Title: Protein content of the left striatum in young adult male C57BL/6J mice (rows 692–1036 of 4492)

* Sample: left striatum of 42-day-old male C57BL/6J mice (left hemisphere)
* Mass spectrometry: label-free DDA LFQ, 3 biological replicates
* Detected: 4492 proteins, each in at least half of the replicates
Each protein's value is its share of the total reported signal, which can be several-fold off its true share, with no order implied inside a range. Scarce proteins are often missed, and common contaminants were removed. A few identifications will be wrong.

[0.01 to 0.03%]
* Abi1 [Q8CBW3]
* Ablim2 [Q8BL65]
* Acaa2 [Q8BWT1]
* Aco1 [P28271]
* Actr1a [P61164]
* Add3 [Q9QYB5]
* Adgrl1 [Q80TR1]
* Afg3l2 [Q8JZQ2]
* Agap2 [Q3UHD9]
* Ahcy [P50247]
* Ahsa1 [Q8BK64]
* Aifm1 [Q9Z0X1]
* Ankrd63 [A2ARS0]
* Anks1b [S4R2Q2]
* Anp32a [O35381]
* Anxa7 [Q07076]
* Apoe [P08226]
* Apoo [Q9DCZ4]
* App [P12023]
* Appl1 [Q8K3H0]
* Arhgef2 [Q60875]
* Arl8a [Q8VEH3]
* Arpc4 [P59999]
* Atic [Q9CWJ9]
* Atp1b3 [P97370]
* Atp2b3 [A2ALL9]
* Atp5me [Q06185]
* Atp5mj [P56379]
* Atp6v0c [P63082]
* Atp6v1f [Q9D1K2]
* Atp6v1g1 [Q9CR51]
* Bcr [Q6PAJ1]
* Blmh [Q8R016]
* Bphl [Q8R164]
* Bpnt1 [A0A1B0GRV0]
* Bsg [P18572]
* C2cd2l [Q80X80]
* Cadm4 [Q8R464]
* Camk2d [E9Q1T1]
* Camk2g [Q923T9]
* Camkk2 [Q8C078]
* Capn2 [O08529]
* Caskin1 [Q6P9K8]
* Cd47 [Q61735]
* Cdc37 [Q61081]
* Cdc42bpb [Q7TT50]
* Cdh13 [Q9WTR5]
* Cdh2 [P15116]
* Cdk5 [P49615]
* Chchd3 [Q9CRB9]
* Chchd6 [Q91VN4]
* Ckap5 [A2AGT5]
* Ckm [P07310]
* Clic4 [Q9QYB1]
* Clu [Q06890]
* Cmpk1 [Q9DBP5]
* Cntnap1 [O54991]
* Cntnap2 [Q9CPW0]
* Cops2 [P61202]
* Cops3 [O88543]
* Cops4 [O88544]
* Cops8 [Q8VBV7]
* Coro1b [Q9WUM3]
* Coro2b [Q8BH44]
* Cotl1 [Q9CQI6]
* Cox7c [P17665]
* Cpe [Q00493]
* Cpne6 [Q9Z140]
* Cse1l [Q9ERK4]
* Cyld [Q80TQ2]
* Dab2ip [Q3UHC7]
* Dbnl [Q62418]
* Ddb1 [Q3U1J4]
* Ddc [O88533]
* Ddt [O35215]
* Ddx1 [Q91VR5]
* Ddx39b/Ddx39a [Q9Z1N5]
* Ddx3x/D1Pas1 [Q62167]
* Dlg1 [D3Z3B8]
* Dnm2 [Q3TCR7]
* Dnpep [Q9Z2W0]
* Dpp10 [Q6NXK7]
* Dpp3 [Q99KK7]
* Dst [Q91ZU6]
* Dusp3 [Q9D7X3]
* Dync1i1 [O88485]
* Dync1i2 [O88487]
* Eef1d [P57776]
* Eif1 [P48024]
* Eif4a1 [P60843]
* Eif4a2 [P10630]
* Eif4b [Q8BGD9]
* Enpp6 [Q8BGN3]
* Ensa [P60840]
* Epha4 [Q03137]
* Ephx2 [P34914]
* Epn1 [Q80VP1]
* Eps15l1 [Q60902]
* Erc2 [Q5J8K8]
* Ermn [Q5EBJ4]
* Etfb [Q9DCW4]
* Etfdh [Q921G7]
* Ezr [P26040]
* Fabp3 [P11404]
* Fahd2a [Q3TC72]
* Fbxl16 [A2RT62]
* Fus [P56959]
* G3bp2 [P97379]
* Gad1 [P48318]
* Gars1 [Q9CZD3]
* Gcn1 [E9PVA8]
* Gdap1l1 [Q8VE33]
* Glod4 [Q9CPV4]
* Gltp [Q9JL62]
* Gnai2 [P08752]
* Gnaz [O70443]
* Gnb5 [P62881]
* Gng12 [Q9DAS9]
* Gpd1l [Q3ULJ0]
* Grb2 [Q60631]
* Grin2b [Q01097]
* Gripap1 [Q8VD04]
* Grm2 [Q14BI2]
* Grm3 [Q9QYS2]
* Grm5 [Q3UVX5]
* Gucy1b1 [O54865]
* H1-3 [P43277]
* Hadh [Q61425]
* Hadhb [Q99JY0]
* Hagh [Q99KB8]
* Hapln1 [Q9QUP5]
* Hdgfl3 [Q9JMG7]
* Hebp1 [Q9R257]
* Hepacam [Q640R3]
* Hibadh [Q99L13]
* Hmox2 [O70252]
* Hnrnpa0 [Q9CX86]
* Hnrnpc [Q9Z204]
* Hnrnpr [Q8VHM5]
* Hnrnpul2 [Q00PI9]
* Hp1bp3 [Q3TEA8]
* Hsd17b10 [O08756]
* Huwe1 [Q7TMY8]
* Idh2 [P54071]
* Impa1 [O55023]
* Iqsec1 [Q8R0S2]
* Itpka [Q8R071]
* Ivd [Q9JHI5]
* Kars1 [Q99MN1]
* Kcnab2 [P62482]
* Khsrp [Q3U0V1]
* Kiaa0513 [Q8R0A7]
* Kif1a [Q6TA13]
* Kif2a [P28740]
* Klc1 [Q5UE59]
* Lancl1 [O89112]
* Lancl2 [Q9JJK2]
* Lgi1 [Q9JIA1]
* Lin7a [Q8JZS0]
* Lmnb1 [P14733]
* Macroh2a1 [Q9QZQ8]
* Madd [Q80U28]
* Map2k4 [P47809]
* Mapre1 [Q61166]
* Mapre2 [Q8R001]
* Mast1 [Q9R1L5]
* Mcu [Q3UMR5]
* Me1 [P06801]
* Mecp2 [Q9Z2D6]
* Mecr [Q9DCS3]
* Mff [Q6PCP5]
* Mgll [O35678]
* Mink1 [Q9JM52]
* mKIAA0930 [Q3UE31]
* Mmut [P16332]
* Mpc1 [P63030]
* Mpi [Q924M7]
* Mpp2 [Q9WV34]
* Mt3 [P28184]
* Mtarc2 [Q922Q1]
* Mtch2 [Q791V5]
* Mthfd1 [Q922D8]
* Mthfd1l [Q3V3R1]
* Mtnd5 [P03921]
* Mtor [Q9JLN9]
* Mtx2 [O88441]
* Myef2 [Q8C854]
* Myl12b [Q3THE2]
* Nap1l4 [Q78ZA7]
* Naxe [Q8K4Z3]
* Ncam2 [O35136]
* Ndufa2 [Q9CQ75]
* Ndufa3 [Q9CQ91]
* Ndufa6 [Q9CQZ5]
* Ndufa7 [Q9Z1P6]
* Ndufab1 [Q9CR21]
* Ndufb4 [Q9CQC7]
* Ndufb7 [Q9CR61]
* Ndufb8 [Q9D6J5]
* Ndufc2 [Q9CQ54]
* Ndufs5 [Q99LY9]
* Ndufs7 [Q9DC70]
* Ndufs8 [Q8K3J1]
* Nebl [Q9DC07]
* Necab2 [Q91ZP9]
* Nherf1 [P70441]
* Nono [Q99K48]
* Nrxn1 [Q9CS84]
* Nrxn3 [Q6P9K9]
* Nudc [O35685]
* Nutf2 [P61971]
* Oat [P29758]
* Oga [Q9EQQ9]
* Pacs1 [Q8K212]
* Pafah1b1 [P63005]
* Pals2 [Q9JLB0]
* Pcca [Q91ZA3]
* Pccb [Q99MN9]
* Pcdh1 [F7BJK1]
* Pcp4l1 [Q6W8Q3]
* Pdcd6 [P12815]
* Pdcd6ip [Q9WU78]
* Pdhx [Q8BKZ9]
* Pdia6 [Q922R8]
* Pgd [Q9DCD0]
* Pgm2l1 [Q8CAA7]
* Phyhipl [Q8BGT8]
* Pi4ka [E9Q3L2]
* Picalm [Q7M6Y3]
* Pin1 [Q9QUR7]
* Pip4k2b [Q80XI4]
* Plcl2 [Q8K394]
* Pls3 [Q99K51]
* Plxna4 [Q80UG2]
* Por [P37040]
* Ppa2 [Q91VM9]
* Ppm1a [P49443]
* Ppm1h [Q3UYC0]
* Ppme1 [Q8BVQ5]
* Ppp1cb [P62141]
* Ppp1cc [P63087]
* Ppp2r5e [Q61151]
* Prep [Q9QUR6]
* Prkacb [P68181]
* Prkar2a [P12367]
* Prnp [P04925]
* Prosc [Q3UYN1]
* Psma2 [P49722]
* Psma5 [Q9Z2U1]
* Psma6 [Q9QUM9]
* Psmb1 [O09061]
* Psmb6 [Q60692]
* Psmb7 [P70195]
* Psmc1 [P62192]
* Psmc3 [O88685]
* Psmc6 [P62334]
* Psmd1 [Q3TXS7]
* Psmd7 [P26516]
* Ptbp2 [Q91Z31]
* Ptges3 [Q9R0Q7]
* Ptk2b [Q9QVP9]
* Ptms [Q9D0J8]
* Ptpn11 [P35235]
* Ptprs [B0V2N1]
* Rab5b [P61021]
* Rack1 [P68040]
* Rala [P63321]
* Ranbp1 [P34022]
* Rapgef2 [Q8CHG7]
* Rasgrp2 [Q9QUG9]
* Rbmxl1 [Q91VM5]
* Reep5 [Q60870]
* Rgs9 [O54828]
* Rhob [P62746]
* Rnpep [Q8VCT3]
* Rpl3 [P27659]
* Rpl4 [Q9D8E6]
* Rpl7 [P14148]
* Rplp0 [P14869]
* Rplp1 [P47955]
* Rpn1 [Q91YQ5]
* Rpn2 [Q9DBG6]
* Rps14 [P62264]
* Rps17 [P63276]
* Rps3a [P97351]
* Rps4x [P62702]
* Rps5 [P97461]
* Rps7 [P62082]
* Rtcb [Q99LF4]
* Ryr2 [E9Q401]
* Samm50 [Q8BGH2]
* Sccpdh [Q8R127]
* Scn2a [B1AWN6]
* Scrn3 [Q3TMH2]
* Sec31a [Q3UPL0]
* Septin2 [P42208]
* Septin4 [P28661]
* Septin9 [Q80UG5]
* Serbp1 [Q9CY58]
* Sfxn5 [Q925N0]
* Sipa1l1 [Q8C0T5]
* Slc2a3 [P32037]
* Slc6a1 [P31648]
* Slc6a3 [Q61327]
* Slk [O54988]
* Snd1 [Q78PY7]
* Sptbn4 [E9PX29]
* Srm [Q64674]
* St13 [Q99L47]
* Strap [Q9Z1Z2]
* Strn4 [P58404]
* Sugt1 [Q9CX34]
* Syncrip [Q7TMK9]
* Tardbp [Q921F2]
* Thop1 [Q8C1A5]
* Tln1 [P26039]
* Tnpo2 [Q99LG2]
* Tom1l2 [Q5SRX1]
* Tpm1 [P58771]
* Trim2 [Q9ESN6]
* Txnrd1 [Q9JMH6]
* U2af2 [P26369]
* Ube2i [P63280]
* Ube2o [Q6ZPJ3]
* Ube2v1 [Q9CZY3]
* Ubqln1 [Q8R317]
* Ubqln2 [Q9QZM0]
* Ubr4 [A2AN08]
* Ubxn6 [Q99PL6]
* Uchl3/Uchl4 [Q9JKB1]
* Ugp2 [Q91ZJ5]
* Unc13a [Q4KUS2]
* Uqcrq [Q9CQ69]
* Uso1 [Q9Z1Z0]
* Usp14 [Q9JMA1]
* Usp7 [Q6A4J8]
* Vapb [Q9QY76]
* Vcan [Q62059]
* Vcl [Q64727]
* Vgf [Q0VGU4]
* Wars1 [P32921]
* Wdr37 [Q8CBE3]
* Wdr47 [Q8CGF6]
* Xpo1 [Q6P5F9]
* Yars1 [Q91WQ3]